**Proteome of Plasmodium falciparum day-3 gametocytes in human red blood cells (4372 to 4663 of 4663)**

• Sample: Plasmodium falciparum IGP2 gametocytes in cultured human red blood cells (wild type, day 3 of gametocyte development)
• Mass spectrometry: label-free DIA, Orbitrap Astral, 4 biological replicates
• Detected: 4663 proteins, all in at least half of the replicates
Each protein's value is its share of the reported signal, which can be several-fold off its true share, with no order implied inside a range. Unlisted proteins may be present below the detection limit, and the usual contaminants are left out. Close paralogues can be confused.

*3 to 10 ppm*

| gene name | protein name |
| --- | --- |
| PF3D7_0106200 | EF hand domain-containing protein, putative |
| PF3D7_0204400 | Dynein light chain, putative |
| PF3D7_0213600 | Uncharacterized protein |
| PF3D7_0214700 | Uncharacterized protein |
| PF3D7_0218300 | rRNA methyltransferase 1, mitochondrial |
| PF3D7_0220300 | Uncharacterized protein |
| PF3D7_0221200 | Uncharacterized protein |
| PF3D7_0302200 | Cytoadherence linked asexual protein 3.2 |
| PF3D7_0311200 | valine--tRNA ligase |
| PF3D7_0311700 | Plasmepsin VI |
| PF3D7_0315000 | Zinc finger protein, putative |
| PF3D7_0315300 | Uncharacterized protein |
| PF3D7_0320000 | Protein phosphatase inhibitor 2 |
| PF3D7_0322800 | Uncharacterized protein |
| PF3D7_0409900 | Actin-like protein, putative |
| PF3D7_0414200.1 | Calmodulin |
| PF3D7_0504500 | MOLO1 domain-containing protein, putative |
| PF3D7_0508400 | CFA20 domain-containing protein |
| PF3D7_0514300 | aspartate--tRNA ligase |
| PF3D7_0516500 | Major facilitator superfamily domain-containing protein, putative |
| PF3D7_0525500 | WD repeat-containing protein, putative |
| PF3D7_0526000 | RAP protein, putative |
| PF3D7_0530000 | Uncharacterized protein |
| PF3D7_0530700 | Methyltransferase domain-containing protein |
| PF3D7_0602800 | JmjC domain-containing protein, putative |
| PF3D7_0607100 | MYND-type zinc finger protein, putative |
| PF3D7_0607800 | GTP-binding protein, putative |
| PF3D7_0610500 | peptidyl-tRNA hydrolase |
| PF3D7_0612000 | Uncharacterized protein |
| PF3D7_0614600 | Uncharacterized protein |
| PF3D7_0713500 | Uncharacterized protein |
| PF3D7_0715000 | 4-nitrophenylphosphatase |
| PF3D7_0715100 | c-Myc-binding protein, putative |
| PF3D7_0718300 | Cysteine repeat modular protein 2 |
| PF3D7_0721200 | Uncharacterized protein |
| PF3D7_0723200 | DUF8019 domain-containing protein |
| PF3D7_0723300 | Uncharacterized protein |
| PF3D7_0724500 | Uncharacterized protein |
| PF3D7_0726100 | Uncharacterized protein |
| PF3D7_0728200 | Actin-like protein, putative |
| PF3D7_0801300 | von Willebrand factor A domain-related protein |
| PF3D7_0812900 | Uncharacterized protein |
| PF3D7_0813700 | ABC transporter F family member 1 |
| PF3D7_0820600 | Uncharacterized protein |
| PF3D7_0823400 | Alpha/beta hydrolase, putative |
| PF3D7_0824000 | Uncharacterized protein |
| PF3D7_0824700 | Lipase maturation factor 2 |
| PF3D7_0827600 | S1 motif domain-containing protein |
| PF3D7_0828000 | Rhomboid-like protease |
| PF3D7_0828600 | Folate transporter 1 |
| PF3D7_0829400 | Prolyl 4-hydroxylase subunit alpha, putative |
| PF3D7_0829500 | Uncharacterized protein |
| PF3D7_0831500 | Plasmodium RESA N-terminal domain-containing protein |
| PF3D7_0832400 | Stevor |
| PF3D7_0908700 | tRNA pseudouridine synthase |
| PF3D7_0909000 | START domain-containing protein |
| PF3D7_0909300 | Apoptosis-related protein |
| PF3D7_0912600 | Uncharacterized protein |
| PF3D7_0918100 | Cytochrome b5-like heme/steroid binding protein, putative |
| PF3D7_0930100 | Heptatricopeptide repeat-containing protein, putative |
| PF3D7_1003900 | Dynein attachment factor N-terminal domain-containing protein |
| PF3D7_1005300 | Uncharacterized protein |
| PF3D7_1009800 | Uncharacterized protein |
| PF3D7_1015700.1 | Tubulin binding cofactor c, putative |
| PF3D7_1016700 | Plasmodium RESA N-terminal domain-containing protein |
| PF3D7_1028800 | Uncharacterized protein |
| PF3D7_1031400.1 | OTU-like cysteine protease |
| PF3D7_1035100 | Merozoite surface protein 6 |
| PF3D7_1037200 | Uncharacterized protein |
| PF3D7_1102300 | Uncharacterized protein |
| PF3D7_1102900 | Plasmodium RESA N-terminal domain-containing protein |
| PF3D7_1104600 | Radial spoke head protein, putative |
| PF3D7_1111400 | Uncharacterized protein |
| PF3D7_1113200 | Uncharacterized protein |
| PF3D7_1119700 | Uncharacterized protein |
| PF3D7_1125700 | Kelch domain-containing protein, putative |
| PF3D7_1132100 | RNA-binding protein, putative |
| PF3D7_1135600 | Condensin-2 complex subunit D3, putative |
| PF3D7_1137200 | Apical exonemal protein |
| PF3D7_1137600 | Uncharacterized protein |
| PF3D7_1141500 | Uncharacterized protein |
| PF3D7_1142900 | Uncharacterized protein |
| PF3D7_1143900 | ATP-dependent (S)-NAD(P)H-hydrate dehydratase |
| PF3D7_1144400 | Uncharacterized protein |
| PF3D7_1144800 | Uncharacterized protein |
| PF3D7_1145000 | Uncharacterized protein |
| PF3D7_1146700 | Kinesin-like protein |
| PF3D7_1147100 | Dynein light chain, putative |
| PF3D7_1148800 | Uncharacterized protein |
| PF3D7_1215600 | Succinate dehydrogenase assembly factor 4, mitochondrial |
| PF3D7_1227000 | Uncharacterized protein |
| PF3D7_1235100 | Hyaluronan/mRNA-binding protein domain-containing protein |
| PF3D7_1237300 | Leucine-rich repeat protein |
| PF3D7_1242400 | GAS8-like protein, putative |
| PF3D7_1243700 | Ubiquitin-conjugating enzyme E2, putative |
| PF3D7_1244500 | Uncharacterized protein |
| PF3D7_1249900 | rRNA adenine N(6)-methyltransferase |
| PF3D7_1303900 | GINS subunit domain-containing protein |
| PF3D7_1306000 | Uncharacterized protein |
| PF3D7_1315100 | Serine/threonine protein kinase PK9 |
| PF3D7_1318700 | Uncharacterized protein |
| PF3D7_1325800 | Uncharacterized protein |
| PF3D7_1335900 | Thrombospondin-related anonymous protein |
| PF3D7_1340200 | Uncharacterized protein |
| PF3D7_1347000 | WD repeat-containing protein 92, putative |
| PF3D7_1349000 | Uncharacterized protein |
| PF3D7_1350400 | Ubiquitin-activating enzyme E1, putative |
| PF3D7_1354100 | Uncharacterized protein |
| PF3D7_1355200 | RAP protein, putative |
| PF3D7_1357300 | Dynein light chain |
| PF3D7_1359800 | ADP-ribosylation factor, putative |
| PF3D7_1403300 | Tetratricopeptide repeat protein, putative |
| PF3D7_1407600 | Uncharacterized protein |
| PF3D7_1407700 | Uncharacterized protein |
| PF3D7_1411700 | Methyltransferase, putative |
| PF3D7_1413100 | Uncharacterized protein |
| PF3D7_1417300 | Cysteine protease ATG4, putative |
| PF3D7_1420500 | Protein GPR89, putative |
| PF3D7_1425500 | RIIa domain-containing protein |
| PF3D7_1430500 | Arp2/3 complex 34 kDa subunit |
| PF3D7_1433200 | Uncharacterized protein |
| PF3D7_1435200 | Uncharacterized protein |
| PF3D7_1439200 | Uncharacterized protein |
| PF3D7_1441900 | General transcription and DNA repair factor IIH subunit TFB5 |
| PF3D7_1448200 | Condensin-2 complex subunit G2, putative |
| PF3D7_1451300 | E3 SUMO-protein ligase NSE2, putative |
| PF3D7_1454300 | SNF1-related serine/threonine protein kinase KIN |
| PF3D7_1460000 | Biotin--protein ligase 2 |
| PF3D7_1461700 | Uncharacterized protein |
| PF3D7_1464100 | Uncharacterized protein |
| PF3D7_1467000 | Magnesium transporter, putative |
| PF3D7_1468400 | Zinc finger protein, putative |
| PF3D7_1469500 | Uncharacterized protein |
| PF3D7_1470000 | Ubiquitin-like protein ATG12 |
| PF3D7_1475900 | KELT protein |
| rps11 | Apicoplast ribosomal protein S11 |
| SufB | Iron-sulfur cluster assembly protein SufB |
| SufE | Cysteine desulfuration protein SufE |
| tlp1 | Thioredoxin-like protein |

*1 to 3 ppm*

| gene | description |
| --- | --- |
| MCA1 | Metacaspase-1 |
| PF3D7_0102700 | Merozoite-associated tryptophan-rich antigen |
| PF3D7_0103000 | Vacuolar protein sorting-associated protein VTA1, putative |
| PF3D7_0107100 | Uncharacterized protein |
| PF3D7_0204300 | Uncharacterized protein |
| PF3D7_0205200 | MORN repeat protein, putative |
| PF3D7_0209500 | Uncharacterized protein |
| PF3D7_0211900 | Pseudouridine synthase, putative |
| PF3D7_0216800 | TMEM121 domain-containing protein, putative |
| PF3D7_0300100 | Erythrocyte membrane protein 1, PfEMP1 |
| PF3D7_0309700 | SECIS-binding protein 2, putative |
| PF3D7_0321000 | Uncharacterized protein |
| PF3D7_0323000 | Translation machinery-associated protein 7, putative |
| PF3D7_0404100 | AP2 domain transcription factor AP2-SP2, putative |
| PF3D7_0407600 | Uncharacterized protein |
| PF3D7_0411000 | Uncharacterized protein |
| PF3D7_0414700 | GTP-binding protein, putative |
| PF3D7_0424800 | Plasmodium RESA N-terminal domain-containing protein |
| PF3D7_0501700 | Anaphase-promoting complex subunit 3, putative |
| PF3D7_0504200 | ATP-dependent RNA helicase |
| PF3D7_0514500 | Uncharacterized protein |
| PF3D7_0514800 | Kinase |
| PF3D7_0524200 | MARVEL domain-containing protein |
| PF3D7_0525900 | non-specific serine/threonine protein kinase |
| PF3D7_0532200 | Plasmodium RESA N-terminal domain-containing protein |
| PF3D7_0602500 | Geranylgeranyl transferase type-2 subunit beta |
| PF3D7_0604100 | AP2 domain transcription factor |
| PF3D7_0604400 | Uncharacterized protein |
| PF3D7_0607300 | Uroporphyrinogen decarboxylase |
| PF3D7_0625900 | Uncharacterized protein |
| PF3D7_0632700 | Rifin |
| PF3D7_0702200 | Lysophospholipase, putative |
| PF3D7_0708200 | Uncharacterized protein |
| PF3D7_0713900 | Uncharacterized protein |
| PF3D7_0714400 | Calmodulin, putative |
| PF3D7_0718600 | Uncharacterized protein |
| PF3D7_0723100 | Protein CPH1, putative |
| PF3D7_0800300 | Erythrocyte membrane protein 1, PfEMP1 |
| PF3D7_0802700 | Uncharacterized protein |
| PF3D7_0805500 | Uncharacterized protein |
| PF3D7_0810100 | Apicoplast ribosomal protein L33, putative |
| PF3D7_0810900.1 | Uncharacterized protein |
| PF3D7_0817000 | NEDD8-activating enzyme E1 catalytic subunit |
| PF3D7_0818100 | Zinc finger protein, putative |
| PF3D7_0818500 | Zinc finger protein, putative |
| PF3D7_0822700 | Thrombospondin-related protein 1, putative |
| PF3D7_0825100 | Ankyrin-repeat protein, putative |
| PF3D7_0910700 | Actin-like protein, putative |
| PF3D7_0920200 | NudC domain-containing protein 1 |
| PF3D7_0923700 | Uncharacterized protein |
| PF3D7_0927500 | Dynein light chain, putative |
| PF3D7_0928150 | Uncharacterized protein |
| PF3D7_0930200 | Leucine-rich repeat protein |
| PF3D7_0931600 | Cilia- and flagella-associated protein 299 |
| PF3D7_0932500 | Palmitoyltransferase |
| PF3D7_0935700 | Plasmodium RESA N-terminal domain-containing protein |
| PF3D7_1004100 | Uncharacterized protein |
| PF3D7_1005000 | methionine--tRNA ligase |
| PF3D7_1005200 | Uncharacterized protein |
| PF3D7_1008600 | Zinc finger (CCCH type) protein, putative |
| PF3D7_1010400 | MORN repeat protein, putative |
| PF3D7_1018000 | tRNA pseudouridine(55) synthase |
| PF3D7_1018100 | Uncharacterized protein |
| PF3D7_1019200 | Uncharacterized protein |
| PF3D7_1022200 | Uncharacterized protein |
| PF3D7_1026400 | Cell division cycle protein 20 homolog, putative |
| PF3D7_1027000 | Uncharacterized protein |
| PF3D7_1032200 | Uncharacterized protein |
| PF3D7_1035800 | Uncharacterized protein |
| PF3D7_1036700 | Phosducin-like protein 2, putative |
| PF3D7_1109200 | Dynein regulatory complex protein 10 |
| PF3D7_1112800 | DUF1704 domain-containing protein |
| PF3D7_1113600 | Uncharacterized protein |
| PF3D7_1114600 | Uncharacterized protein |
| PF3D7_1116900 | Uncharacterized protein |
| PF3D7_1134900 | Uncharacterized protein |
| PF3D7_1136100 | Uncharacterized protein |
| PF3D7_1145900 | Uncharacterized protein |
| PF3D7_1204000 | Uncharacterized protein |
| PF3D7_1204600 | Cytidine deaminase, putative |
| PF3D7_1207600 | tRNA dimethylallyltransferase |
| PF3D7_1207700 | Blood stage antigen 41-3 |
| PF3D7_1211000 | Kinesin-7, putative |
| PF3D7_1217100.1 | DNA topoisomerase (ATP-hydrolyzing) |
| PF3D7_1217400 | Uncharacterized protein |
| PF3D7_1217600 | Anaphase-promoting complex subunit 10, putative |
| PF3D7_1218800 | Secreted ookinete protein, putative |
| PF3D7_1221300 | Uncharacterized protein |
| PF3D7_1236600 | P25-alpha family protein, putative |
| PF3D7_1238200 | ADF-H domain-containing protein |
| PF3D7_1243200 | Dolichyl-diphosphooligosaccharide-protein glycosyltransferase subunit OST5 |
| PF3D7_1245000 | 5-formyltetrahydrofolate cyclo-ligase |
| PF3D7_1248000 | tRNA-intron lyase |
| PF3D7_1251000 | HSP20-like chaperone, putative |
| PF3D7_1311600 | Uncharacterized protein |
| PF3D7_1312500 | Uncharacterized protein |
| PF3D7_1313100 | Uncharacterized protein |
| PF3D7_1313200 | Methionyl-tRNA formyltransferase, putative |
| PF3D7_1322400 | Uncharacterized protein |
| PF3D7_1322600 | Uncharacterized protein |
| PF3D7_1322900 | Uncharacterized protein |
| PF3D7_1326200 | Uncharacterized protein |
| PF3D7_1327200 | Ribonuclease P protein subunit RPR2, putative |
| PF3D7_1327900 | Uncharacterized protein |
| PF3D7_1328600 | Uncharacterized protein |
| PF3D7_1330000.1 | PITH domain-containing protein, putative |
| PF3D7_1340000 | Secreted ookinete protein, putative |
| PF3D7_1343600 | UDP-N-acetylglucosamine diphosphorylase |
| PF3D7_1344500 | U6 snRNA phosphodiesterase 1 |
| PF3D7_1350600 | Uncharacterized protein |
| PF3D7_1351600 | glycerol kinase |
| PF3D7_1352300 | Uncharacterized protein |
| PF3D7_1362100 | 14-3-3 protein |
| PF3D7_1362500 | Exonuclease, putative |
| PF3D7_1362600 | Uncharacterized protein |
| PF3D7_1366700 | Uncharacterized protein |
| PF3D7_1404600.1 | Adenylyl cyclase alpha |
| PF3D7_1406300 | Glycerophosphodiester phosphodiesterase |
| PF3D7_1411000.2 | Uncharacterized protein |
| PF3D7_1417000 | Inner membrane complex protein 1l |
| PF3D7_1422900 | 14-3-3 protein, putative |
| PF3D7_1426400 | MORN repeat-containing protein 5 |
| PF3D7_1431800 | Apyrase, putative |
| PF3D7_1446100 | Uncharacterized protein |
| PF3D7_1448700 | HSP20-like chaperone, putative |
| PF3D7_1457800 | Uncharacterized protein |
| PF3D7_1479200 | Plasmodium RESA N-terminal domain-containing protein |
| rpl4 | Large ribosomal subunit protein uL4m |

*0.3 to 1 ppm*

| gene name | description |
| --- | --- |
| CSP | Circumsporozoite protein |
| PF13_0326 | Cofilin/actin-depolymerizing factor homolog 2 |
| PF3D7_0423400 | Apical asparagine-rich protein AARP |
| PF3D7_0523500 | Dynein light chain Tctex-type, putative |
| PF3D7_0605700 | Uncharacterized protein |
| PF3D7_0620600 | Uncharacterized protein |
| PF3D7_0627000 | Uncharacterized protein |
| PF3D7_0715400 | Secreted ookinete protein, putative |
| PF3D7_0816800 | Meiotic recombination protein DMC1, putative |
| PF3D7_0929500 | Calponin-homology (CH) domain-containing protein |
| PF3D7_0932900 | Uncharacterized protein |
| PF3D7_0933800 | Tubulin delta chain |
| PF3D7_1009100 | Uncharacterized protein |
| PF3D7_1026900 | Biotin--protein ligase 1 |
| PF3D7_1215500 | RIIa domain-containing protein |
| PF3D7_1219900 | Ribulose-phosphate 3-epimerase |
| PF3D7_1236700 | S-adenosyl-methyltransferase, putative |
| PF3D7_1249200 | Uncharacterized protein |
| PF3D7_1302400 | MARVEL domain-containing protein |
| PF3D7_1346900 | Uncharacterized protein |
| PF3D7_1373400 | Rifin |
| PF3D7_1431400 | Surface-related antigen SRA |
| PF3D7_1440900 | Uncharacterized protein |
| PF3D7_1472400 | M1-family alanyl aminopeptidase, putative |

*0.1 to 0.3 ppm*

| gene | protein name |
| --- | --- |
| PF3D7_1020200 | Uncharacterized protein |